HexCer 44:3;O2

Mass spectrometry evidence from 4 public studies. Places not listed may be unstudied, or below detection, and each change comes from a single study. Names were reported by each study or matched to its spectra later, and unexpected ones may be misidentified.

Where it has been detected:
• frontal cortex (Homo sapiens) [1 study]
• RCC4 cells (Homo sapiens) [1 study]
• cerebral cortex (Mus musculus) [1 study]
• feces (Mus musculus) [1 study]

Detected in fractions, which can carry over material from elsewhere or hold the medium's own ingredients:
• frontal cortex, extracellular vesicles (Homo sapiens) [1 study]

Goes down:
• feces of adult C57BL/6 mice; specific-pathogen-free microbiota vs germ-free: 2.9× (n=6)